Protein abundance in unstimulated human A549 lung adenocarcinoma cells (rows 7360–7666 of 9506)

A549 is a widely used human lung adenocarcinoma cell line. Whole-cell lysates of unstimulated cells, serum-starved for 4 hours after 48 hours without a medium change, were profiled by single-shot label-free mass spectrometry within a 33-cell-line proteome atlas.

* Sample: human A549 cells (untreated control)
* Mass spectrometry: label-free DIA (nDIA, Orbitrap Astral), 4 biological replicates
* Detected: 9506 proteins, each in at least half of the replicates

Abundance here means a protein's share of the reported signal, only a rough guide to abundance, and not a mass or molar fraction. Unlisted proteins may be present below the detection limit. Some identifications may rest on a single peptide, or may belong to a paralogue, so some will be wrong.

| Gene | Protein name | Share (ppm) | Found in |
| --- | --- | --- | --- |
| DSEL | Dermatan-sulfate epimerase-like protein | 5.3 | 4/4 |
| ASB1 | Ankyrin repeat and SOCS box protein 1 | 5.3 | 4/4 |
| TAFAZZIN | Tafazzin | 5.3 | 4/4 |
| FLVCR2 | Choline/ethanolamine transporter FLVCR2 | 5.3 | 4/4 |
| KRIT1 | Krev interaction trapped protein 1 | 5.3 | 4/4 |
| OBI1 | ORC ubiquitin ligase 1 | 5.3 | 4/4 |
| CENPL | Centromere protein L | 5.3 | 4/4 |
| ITGA11 | Integrin alpha-11 | 5.3 | 4/4 |
| POLQ | DNA polymerase theta | 5.3 | 4/4 |
| ABCC6 | ATP-binding cassette sub-family C member 6 | 5.3 | 3/4 |
| CISD3 | CDGSH iron-sulfur domain-containing protein 3, mitochondrial | 5.3 | 4/4 |
| SOCS6 | Suppressor of cytokine signaling 6 | 5.3 | 4/4 |
| STK35 | Serine/threonine-protein kinase 35 | 5.3 | 4/4 |
| PBX1 | Pre-B-cell leukemia transcription factor 1 | 5.3 | 4/4 |
| MEX3C | RNA-binding E3 ubiquitin-protein ligase MEX3C | 5.3 | 4/4 |
| POC5 | Centrosomal protein POC5 | 5.3 | 4/4 |
| WEE1 | Wee1-like protein kinase | 5.3 | 4/4 |
| PHACTR2 | Phosphatase and actin regulator 2 | 5.3 | 4/4 |
| ABAT | 4-aminobutyrate aminotransferase, mitochondrial | 5.3 | 3/4 |
| TRIM59 | Tripartite motif-containing protein 59 | 5.3 | 4/4 |
| CCDC102A | Coiled-coil domain-containing protein 102A | 5.3 | 4/4 |
| FIZ1 | Flt3-interacting zinc finger protein 1 | 5.3 | 4/4 |
| MAP3K21 | Mitogen-activated protein kinase kinase kinase 21 | 5.3 | 4/4 |
| JAG1 | Protein jagged-1 | 5.3 | 4/4 |
| RHOD | Rho-related GTP-binding protein RhoD | 5.3 | 4/4 |
| KLF13 | Krueppel-like factor 13 | 5.3 | 4/4 |
| TPM2 | Tropomyosin beta chain | 5.3 | 4/4 |
| DDX11 | ATP-dependent DNA helicase DDX11 | 5.3 | 4/4 |
| CNOT6L | CCR4-NOT transcription complex subunit 6-like | 5.3 | 4/4 |
| COX7B | Cytochrome c oxidase subunit 7B, mitochondrial | 5.3 | 4/4 |
| RALGAPA2 | Ral GTPase-activating protein subunit alpha-2 | 5.3 | 4/4 |
| TCP11L2 | T-complex protein 11-like protein 2 | 5.3 | 4/4 |
| SFR1 | Swi5-dependent recombination DNA repair protein 1 homolog | 5.3 | 4/4 |
| SNAPC4 | snRNA-activating protein complex subunit 4 | 5.3 | 4/4 |
| LHFPL2 | LHFPL tetraspan subfamily member 2 protein | 5.3 | 4/4 |
| BCORL1 | BCL-6 corepressor-like protein 1 | 5.3 | 4/4 |
| BBS4 | BBSome complex member BBS4 | 5.3 | 4/4 |
| MED7 | Mediator of RNA polymerase II transcription subunit 7 | 5.3 | 4/4 |
| CCNDBP1 | Cyclin-D1-binding protein 1 | 5.3 | 4/4 |
| ARL5A | ADP-ribosylation factor-like protein 5A | 5.3 | 4/4 |
| KMT2C | Histone-lysine N-methyltransferase 2C | 5.3 | 4/4 |
| TPCN1 | Two pore channel protein 1 | 5.2 | 4/4 |
| ATP11B | Phospholipid-transporting ATPase IF | 5.2 | 4/4 |
| ZBTB14 | Zinc finger and BTB domain-containing protein 14 | 5.2 | 4/4 |
| ABHD15 | Protein ABHD15 | 5.2 | 4/4 |
| NOTCH3 | Neurogenic locus notch homolog protein 3 | 5.2 | 4/4 |
| CENPN | Centromere protein N | 5.2 | 4/4 |
| JUN | Transcription factor Jun | 5.2 | 4/4 |
| ST7L | Suppressor of tumorigenicity 7 protein-like | 5.2 | 4/4 |
| ATG4C | Cysteine protease ATG4C | 5.2 | 4/4 |
| EPC2 | Enhancer of polycomb homolog 2 | 5.2 | 4/4 |
| RAB3IP | Rab-3A-interacting protein | 5.2 | 4/4 |
| PREX1 | Phosphatidylinositol 3,4,5-trisphosphate-dependent Rac exchanger 1 protein | 5.2 | 4/4 |
| OTP | Homeobox protein orthopedia | 5.2 | 4/4 |
| RLF | Zinc finger protein Rlf | 5.2 | 4/4 |
| METTL4 | N(6)-adenine-specific methyltransferase METTL4 | 5.2 | 4/4 |
| CLSPN | Claspin | 5.2 | 4/4 |
| TMEM69 | Transmembrane protein 69 | 5.2 | 4/4 |
| SIRT7 | NAD-dependent protein deacetylase sirtuin-7 | 5.2 | 4/4 |
| CLCNKB | Chloride channel protein ClC-Kb | 5.2 | 4/4 |
| DIPK1A | Divergent protein kinase domain 1A | 5.2 | 4/4 |
| CCND1 | G1/S-specific cyclin-D1 | 5.2 | 4/4 |
| SNX19 | Sorting nexin-19 | 5.2 | 4/4 |
| MINDY4 | Probable ubiquitin carboxyl-terminal hydrolase MINDY-4 | 5.2 | 4/4 |
| PKN3 | Serine/threonine-protein kinase N3 | 5.2 | 4/4 |
| YY2 | Transcription factor YY2 | 5.2 | 4/4 |
| ANKRD10 | Ankyrin repeat domain-containing protein 10 | 5.2 | 4/4 |
| MOCOS | Molybdenum cofactor sulfurase | 5.2 | 4/4 |
| PACC1 | Proton-activated chloride channel | 5.2 | 4/4 |
| LAMC3 | Laminin subunit gamma-3 | 5.2 | 4/4 |
| INAVA | Innate immunity activator protein | 5.2 | 4/4 |
| FAM133A | Protein FAM133A | 5.2 | 4/4 |
| MAFK | Transcription factor MafK | 5.2 | 4/4 |
| STARD3 | StAR-related lipid transfer protein 3 | 5.2 | 4/4 |
| KDM8 | Bifunctional peptidase and arginyl-hydroxylase JMJD5 | 5.2 | 4/4 |
| ZMAT5 | Zinc finger matrin-type protein 5 | 5.2 | 4/4 |
| SLC19A1 | Reduced folate transporter | 5.2 | 4/4 |
| KDM5B | Lysine-specific demethylase 5B | 5.2 | 4/4 |
| POMT1 | Protein O-mannosyl-transferase 1 | 5.2 | 4/4 |
| AP5S1 | AP-5 complex subunit sigma-1 | 5.1 | 4/4 |
| CEACAM1 | Cell adhesion molecule CEACAM1 | 5.1 | 4/4 |
| ANKRD13A | Ankyrin repeat domain-containing protein 13A | 5.1 | 4/4 |
| KRT73 | Keratin, type II cytoskeletal 73 | 5.1 | 3/4 |
| ARL14EP | ARL14 effector protein | 5.1 | 4/4 |
| CABIN1 | Calcineurin-binding protein cabin-1 | 5.1 | 4/4 |
| FCHSD2 | F-BAR and double SH3 domains protein 2 | 5.1 | 4/4 |
| CLCN5 | H(+)/Cl(-) exchange transporter 5 | 5.1 | 4/4 |
| TTPAL | Alpha-tocopherol transfer protein-like | 5.1 | 4/4 |
| GFOD2 | Glucose-fructose oxidoreductase domain-containing protein 2 | 5.1 | 4/4 |
| ZNF407 | Zinc finger protein 407 | 5.1 | 4/4 |
| USP43 | Ubiquitin carboxyl-terminal hydrolase 43 | 5.1 | 4/4 |
| SMIM7 | Small integral membrane protein 7 | 5.1 | 4/4 |
| AMD1 | S-adenosylmethionine decarboxylase proenzyme | 5.1 | 4/4 |
| PLAU | Urokinase-type plasminogen activator | 5.1 | 4/4 |
| RNF34 | E3 ubiquitin-protein ligase RNF34 | 5.1 | 4/4 |
| IQCB1 | IQ calmodulin-binding motif-containing protein 1 | 5.1 | 4/4 |
| PBX2 | Pre-B-cell leukemia transcription factor 2 | 5.1 | 4/4 |
| SAP30L | Histone deacetylase complex subunit SAP30L | 5.1 | 4/4 |
| SAT2 | Thialysine N-epsilon-acetyltransferase | 5.1 | 4/4 |
| NTAQ1 | Protein N-terminal glutamine amidohydrolase | 5.1 | 4/4 |
| TRIM2 | Tripartite motif-containing protein 2 | 5.1 | 4/4 |
| PASK | PAS domain-containing serine/threonine-protein kinase | 5.1 | 4/4 |
| ARID4A | AT-rich interactive domain-containing protein 4A | 5.1 | 4/4 |
| PEX11G | Peroxisomal membrane protein 11C | 5.1 | 4/4 |
| SESTD1 | SEC14 domain and spectrin repeat-containing protein 1 | 5.1 | 4/4 |
| MTARC1 | Mitochondrial amidoxime-reducing component 1 | 5.1 | 4/4 |
| MCM10 | Protein MCM10 homolog | 5.1 | 4/4 |
| NCBP2AS2 | Protein NCBP2AS2 | 5.1 | 4/4 |
| KLHL7 | Kelch-like protein 7 | 5.1 | 4/4 |
| TMEM231 | Transmembrane protein 231 | 5.1 | 4/4 |
| CBX6 | Chromobox protein homolog 6 | 5.1 | 4/4 |
| OCC1 | Overexpressed in colon carcinoma 1 protein | 5.1 | 4/4 |
| SLC37A3 | Sugar phosphate exchanger 3 | 5.1 | 4/4 |
| VAV3 | Guanine nucleotide exchange factor VAV3 | 5.1 | 4/4 |
| NOCT | Nocturnin | 5.1 | 4/4 |
| SLC25A29 | Mitochondrial basic amino acids transporter | 5.1 | 4/4 |
| PKMYT1 | Membrane-associated tyrosine- and threonine-specific cdc2-inhibitory kinase | 5.1 | 4/4 |
| RAD17 | Cell cycle checkpoint protein RAD17 | 5.1 | 4/4 |
| ADAT3 | Probable inactive tRNA-specific adenosine deaminase-like protein 3 | 5.1 | 4/4 |
| HSPB6 | Heat shock protein beta-6 | 5.1 | 4/4 |
| SLIT3 | Slit homolog 3 protein | 5 | 4/4 |
| SNAP47 | Synaptosomal-associated protein 47 | 5 | 4/4 |
| PIAS1 | E3 SUMO-protein ligase PIAS1 | 5 | 4/4 |
| SUPT20H | Transcription factor SPT20 homolog | 5 | 4/4 |
| DCAF4 | DDB1- and CUL4-associated factor 4 | 5 | 4/4 |
| RSBN1L | Lysine-specific demethylase RSBN1L | 5 | 4/4 |
| ZFAND2B | AN1-type zinc finger protein 2B | 5 | 4/4 |
| RPP21 | Ribonuclease P protein subunit p21 | 5 | 4/4 |
| DENND5A | DENN domain-containing protein 5A | 5 | 4/4 |
| HOXC8 | Homeobox protein Hox-C8 | 5 | 4/4 |
| NEK1 | Serine/threonine-protein kinase Nek1 | 5 | 4/4 |
| ENTPD6 | Ectonucleoside triphosphate diphosphohydrolase 6 | 5 | 4/4 |
| RIPK4 | Receptor-interacting serine/threonine-protein kinase 4 | 5 | 4/4 |
| UBE3D | E3 ubiquitin-protein ligase E3D | 5 | 4/4 |
| CCP110 | Centriolar coiled-coil protein of 110 kDa | 5 | 4/4 |
| PIGBOS1 | Protein PIGBOS1 | 5 | 4/4 |
| ZDHHC3 | Palmitoyltransferase ZDHHC3 | 5 | 4/4 |
| CCDC77 | Coiled-coil domain-containing protein 77 | 5 | 4/4 |
| FBXL4 | F-box/LRR-repeat protein 4 | 5 | 4/4 |
| WDSUB1 | WD repeat, SAM and U-box domain-containing protein 1 | 5 | 4/4 |
| UGCG | Ceramide glucosyltransferase | 5 | 4/4 |
| CDK17 | Cyclin-dependent kinase 17 | 5 | 4/4 |
| GANC | Neutral alpha-glucosidase C | 5 | 4/4 |
| USB1 | U6 snRNA phosphodiesterase 1 | 5 | 4/4 |
| MIEF1 | Mitochondrial dynamics protein MIEF1 | 5 | 4/4 |
| ARHGEF17 | Rho guanine nucleotide exchange factor 17 | 5 | 4/4 |
| TUBB8 | Tubulin beta-8 chain | 5 | 3/4 |
| MSRB3 | Methionine-R-sulfoxide reductase B3 | 5 | 4/4 |
| GALNT6 | Polypeptide N-acetylgalactosaminyltransferase 6 | 5 | 4/4 |
| RIC1 | Guanine nucleotide exchange factor subunit RIC1 | 5 | 4/4 |
| RAD51AP1 | RAD51-associated protein 1 | 5 | 4/4 |
| CIB1 | Calcium and integrin-binding protein 1 | 4.9 | 4/4 |
| NFKBIE | NF-kappa-B inhibitor epsilon | 4.9 | 4/4 |
| ORMDL3 | ORM1-like protein 3 | 4.9 | 4/4 |
| ILRUN | Protein ILRUN | 4.9 | 4/4 |
| TSPAN6 | Tetraspanin-6 | 4.9 | 4/4 |
| CRIM1 | Cysteine-rich motor neuron 1 protein | 4.9 | 4/4 |
| UNC13A | Protein unc-13 homolog A | 4.9 | 4/4 |
| PPP2R3B | Serine/threonine-protein phosphatase 2A regulatory subunit B'' subunit beta | 4.9 | 4/4 |
| EFNA5 | Ephrin-A5 | 4.9 | 4/4 |
| ZC3H12C | Probable ribonuclease ZC3H12C | 4.9 | 4/4 |
| PIP5K1C | Phosphatidylinositol 4-phosphate 5-kinase type-1 gamma | 4.9 | 4/4 |
| NR2C1 | Nuclear receptor subfamily 2 group C member 1 | 4.9 | 4/4 |
| DENND11 | DENN domain-containing protein 11 | 4.9 | 4/4 |
| ADCY9 | Adenylate cyclase type 9 | 4.9 | 4/4 |
| CDC25C | M-phase inducer phosphatase 3 | 4.9 | 4/4 |
| ZC3H3 | Zinc finger CCCH domain-containing protein 3 | 4.9 | 4/4 |
| GALNT5 | Polypeptide N-acetylgalactosaminyltransferase 5 | 4.9 | 4/4 |
| IGFBP7 | Insulin-like growth factor-binding protein 7 | 4.9 | 4/4 |
| KDM4A | Lysine-specific demethylase 4A | 4.9 | 4/4 |
| ZFYVE9 | Zinc finger FYVE domain-containing protein 9 | 4.9 | 4/4 |
| TRDMT1 | tRNA (cytosine(38)-C(5))-methyltransferase | 4.9 | 4/4 |
| POGK | Pogo transposable element with KRAB domain | 4.9 | 4/4 |
| BCL2L12 | Bcl-2-like protein 12 | 4.9 | 4/4 |
| MBTPS2 | Membrane-bound transcription factor site-2 protease | 4.9 | 4/4 |
| DYSF | Dysferlin | 4.9 | 4/4 |
| HYLS1 | Centriolar and ciliogenesis-associated protein HYLS1 | 4.9 | 4/4 |
| RXYLT1 | Ribitol-5-phosphate xylosyltransferase 1 | 4.9 | 4/4 |
| C1orf50 | Uncharacterized protein C1orf50 | 4.9 | 4/4 |
| DCP2 | m7GpppN-mRNA hydrolase | 4.9 | 4/4 |
| SASH1 | SAM and SH3 domain-containing protein 1 | 4.9 | 4/4 |
| TRIM38 | E3 ubiquitin-protein ligase TRIM38 | 4.9 | 4/4 |
| PLEKHG4 | Puratrophin-1 | 4.9 | 4/4 |
| ABHD17B | Alpha/beta hydrolase domain-containing protein 17B | 4.9 | 4/4 |
| BIRC5 | Baculoviral IAP repeat-containing protein 5 | 4.8 | 4/4 |
| IGFBP6 | Insulin-like growth factor-binding protein 6 | 4.8 | 4/4 |
| ZNF428 | Zinc finger protein 428 | 4.8 | 4/4 |
| ZDHHC7 | Palmitoyltransferase ZDHHC7 | 4.8 | 4/4 |
| CLK1 | Dual specificity protein kinase CLK1 | 4.8 | 4/4 |
| RNF10 | E3 ubiquitin-protein ligase RNF10 | 4.8 | 4/4 |
| MAP3K6 | Mitogen-activated protein kinase kinase kinase 6 | 4.8 | 4/4 |
| SPINDOC | Spindlin interactor and repressor of chromatin-binding protein | 4.8 | 4/4 |
| UVSSA | UV-stimulated scaffold protein A | 4.8 | 4/4 |
| PEX26 | Peroxisome assembly protein 26 | 4.8 | 4/4 |
| TICRR | Treslin | 4.8 | 4/4 |
| BLOC1S5 | Biogenesis of lysosome-related organelles complex 1 subunit 5 | 4.8 | 4/4 |
| TMEM17 | Transmembrane protein 17 | 4.8 | 4/4 |
| MAPK7 | Mitogen-activated protein kinase 7 | 4.8 | 4/4 |
| GGT7 | Glutathione hydrolase 7 | 4.8 | 4/4 |
| ZNF48 | Zinc finger protein 48 | 4.8 | 4/4 |
| AKAP11 | A-kinase anchor protein 11 | 4.8 | 4/4 |
| TSNARE1 | t-SNARE domain-containing protein 1 | 4.8 | 4/4 |
| KANSL3 | KAT8 regulatory NSL complex subunit 3 | 4.8 | 4/4 |
| MRPL52 | Large ribosomal subunit protein mL52 | 4.8 | 4/4 |
| EDEM2 | ER degradation-enhancing alpha-mannosidase-like protein 2 | 4.8 | 4/4 |
| TIMP1 | Metalloproteinase inhibitor 1 | 4.8 | 4/4 |
| ABHD4 | (Lyso)-N-acylphosphatidylethanolamine lipase | 4.8 | 4/4 |
| CD82 | CD82 antigen | 4.8 | 4/4 |
| ATRIP | ATR-interacting protein | 4.8 | 4/4 |
| FSTL1 | Follistatin-related protein 1 | 4.8 | 4/4 |
| SLC36A1 | Proton-coupled amino acid transporter 1 | 4.8 | 4/4 |
| DDC | Aromatic-L-amino-acid decarboxylase | 4.8 | 4/4 |
| NUDT18 | 8-oxo-dGDP phosphatase NUDT18 | 4.8 | 4/4 |
| COL7A1 | Collagen alpha-1(VII) chain | 4.8 | 4/4 |
| ARHGAP11A | Rho GTPase-activating protein 11A | 4.8 | 4/4 |
| ACD | Adrenocortical dysplasia protein homolog | 4.8 | 4/4 |
| POTEF | POTE ankyrin domain family member F | 4.8 | 4/4 |
| SEC11C | Signal peptidase complex catalytic subunit SEC11C | 4.8 | 4/4 |
| PAPPA | Pappalysin-1 | 4.8 | 4/4 |
| OIP5 | Protein Mis18-beta | 4.8 | 4/4 |
| SDK2 | Protein sidekick-2 | 4.8 | 4/4 |
| MCM8 | DNA helicase MCM8 | 4.8 | 4/4 |
| TLE4 | Transducin-like enhancer protein 4 | 4.8 | 4/4 |
| PIGW | Glucosaminyl-phosphatidylinositol-acyltransferase PIGW | 4.8 | 4/4 |
| REX1BD | Required for excision 1-B domain-containing protein | 4.8 | 4/4 |
| SPOP | Speckle-type POZ protein | 4.8 | 4/4 |
| HOOK2 | Protein Hook homolog 2 | 4.7 | 4/4 |
| TUT1 | Speckle targeted PIP5K1A-regulated poly(A) polymerase | 4.7 | 4/4 |
| DGKH | Diacylglycerol kinase eta | 4.7 | 4/4 |
| NUAK2 | NUAK family SNF1-like kinase 2 | 4.7 | 4/4 |
| POLI | DNA polymerase iota | 4.7 | 4/4 |
| TYW3 | tRNA wybutosine-synthesizing protein 3 homolog | 4.7 | 4/4 |
| TADA2B | Transcriptional adapter 2-beta | 4.7 | 4/4 |
| TNKS | Poly [ADP-ribose] polymerase tankyrase-1 | 4.7 | 4/4 |
| RTL8B | Retrotransposon Gag-like protein 8B | 4.7 | 4/4 |
| ERRFI1 | ERBB receptor feedback inhibitor 1 | 4.7 | 4/4 |
| FCHO1 | F-BAR domain only protein 1 | 4.7 | 4/4 |
| CLK2 | Dual specificity protein kinase CLK2 | 4.7 | 4/4 |
| ULBP2 | UL16-binding protein 2 | 4.7 | 4/4 |
| MAP3K3 | Mitogen-activated protein kinase kinase kinase 3 | 4.7 | 4/4 |
| MZT2A | Mitotic-spindle organizing protein 2A | 4.7 | 4/4 |
| PDSS1 | All trans-polyprenyl-diphosphate synthase PDSS1 | 4.7 | 4/4 |
| TAF1A | TATA box-binding protein-associated factor RNA polymerase I subunit A | 4.7 | 4/4 |
| RUFY3 | Protein RUFY3 | 4.7 | 4/4 |
| TMEM67 | Meckelin | 4.7 | 4/4 |
| TMEM222 | Transmembrane protein 222 | 4.7 | 4/4 |
| PRKD3 | Serine/threonine-protein kinase D3 | 4.7 | 4/4 |
| PAN3 | PAN2-PAN3 deadenylation complex subunit PAN3 | 4.7 | 4/4 |
| ELF2 | ETS-related transcription factor Elf-2 | 4.7 | 4/4 |
| F2RL1 | Proteinase-activated receptor 2 | 4.7 | 4/4 |
| ATP2A3 | Sarcoplasmic/endoplasmic reticulum calcium ATPase 3 | 4.7 | 4/4 |
| C9orf40 | Uncharacterized protein C9orf40 | 4.7 | 4/4 |
| PRXL2B | Prostamide/prostaglandin F synthase | 4.7 | 4/4 |
| UGGT2 | UDP-glucose:glycoprotein glucosyltransferase 2 | 4.7 | 4/4 |
| LIMK2 | LIM domain kinase 2 | 4.7 | 4/4 |
| GPSM1 | G-protein-signaling modulator 1 | 4.7 | 4/4 |
| ACTMAP | Actin maturation protease | 4.7 | 4/4 |
| MARVELD2 | MARVEL domain-containing protein 2 | 4.6 | 4/4 |
| TVP23C | Golgi apparatus membrane protein TVP23 homolog C | 4.6 | 4/4 |
| CHPT1 | Cholinephosphotransferase 1 | 4.6 | 4/4 |
| BRMS1L | Breast cancer metastasis-suppressor 1-like protein | 4.6 | 4/4 |
| MBLAC1 | Metallo-beta-lactamase domain-containing protein 1 | 4.6 | 4/4 |
| FAM210B | Protein FAM210B, mitochondrial | 4.6 | 4/4 |
| FAM204A | Protein FAM204A | 4.6 | 4/4 |
| BICRA | BRD4-interacting chromatin-remodeling complex-associated protein | 4.6 | 4/4 |
| TJP3 | Tight junction protein ZO-3 | 4.6 | 4/4 |
| PHF19 | PHD finger protein 19 | 4.6 | 4/4 |
| NUDT7 | Peroxisomal coenzyme A diphosphatase NUDT7 | 4.6 | 4/4 |
| ALG14 | UDP-N-acetylglucosamine transferase subunit ALG14 | 4.6 | 4/4 |
| SHROOM2 | Protein Shroom2 | 4.6 | 4/4 |
| SLC22A5 | Organic cation/carnitine transporter 2 | 4.6 | 4/4 |
| TMEM104 | Transmembrane protein 104 | 4.6 | 4/4 |
| IDUA | Alpha-L-iduronidase | 4.6 | 4/4 |
| DPY19L4 | Probable C-mannosyltransferase DPY19L4 | 4.6 | 4/4 |
| ID3 | DNA-binding protein inhibitor ID-3 | 4.6 | 4/4 |
| SLC39A1 | Zinc transporter ZIP1 | 4.6 | 4/4 |
| MED26 | Mediator of RNA polymerase II transcription subunit 26 | 4.6 | 4/4 |
| BTG1 | Protein BTG1 | 4.6 | 4/4 |
| SUV39H2 | Histone-lysine N-methyltransferase SUV39H2 | 4.6 | 4/4 |
| NUDT12 | NAD-capped RNA hydrolase NUDT12 | 4.6 | 4/4 |
| TFAP4 | Transcription factor AP-4 | 4.6 | 4/4 |
| ZNF316 | Zinc finger protein 316 | 4.6 | 4/4 |
| HOXC10 | Homeobox protein Hox-C10 | 4.6 | 3/4 |
| TPRN | Taperin | 4.6 | 4/4 |
| BAP1 | Ubiquitin carboxyl-terminal hydrolase BAP1 | 4.6 | 4/4 |
| TRIM37 | E3 ubiquitin-protein ligase TRIM37 | 4.6 | 4/4 |
| DVL3 | Segment polarity protein dishevelled homolog DVL-3 | 4.6 | 4/4 |
| CDAN1 | Codanin-1 | 4.6 | 4/4 |
| CDCA7L | Cell division cycle-associated 7-like protein | 4.6 | 4/4 |
| ARL13B | ADP-ribosylation factor-like protein 13B | 4.6 | 4/4 |
| REXO1 | RNA exonuclease 1 homolog | 4.6 | 4/4 |
| SLC31A1 | High affinity copper uptake protein 1 | 4.6 | 4/4 |
| ACOT11 | Acyl-coenzyme A thioesterase 11 | 4.6 | 4/4 |
| PRR14L | Protein PRR14L | 4.6 | 4/4 |
| SMIM13 | Small integral membrane protein 13 | 4.6 | 4/4 |
| SMIM19 | Small integral membrane protein 19 | 4.6 | 4/4 |
| FBXO28 | F-box only protein 28 | 4.6 | 4/4 |
| NEK6 | Serine/threonine-protein kinase Nek6 | 4.6 | 4/4 |
| AGMO | Alkylglycerol monooxygenase | 4.5 | 4/4 |
| TMEM94 | Transmembrane protein 94 | 4.5 | 4/4 |
| ARFRP1 | ADP-ribosylation factor-related protein 1 | 4.5 | 4/4 |
| SH3BP2 | SH3 domain-binding protein 2 | 4.5 | 4/4 |
| MICA | MHC class I polypeptide-related sequence A | 4.5 | 4/4 |
| HNF4G | Hepatocyte nuclear factor 4-gamma | 4.5 | 4/4 |
| SC5D | Lathosterol oxidase | 4.5 | 4/4 |
| PPP1R12B | Protein phosphatase 1 regulatory subunit 12B | 4.5 | 4/4 |
| ZNF771 | Zinc finger protein 771 | 4.5 | 4/4 |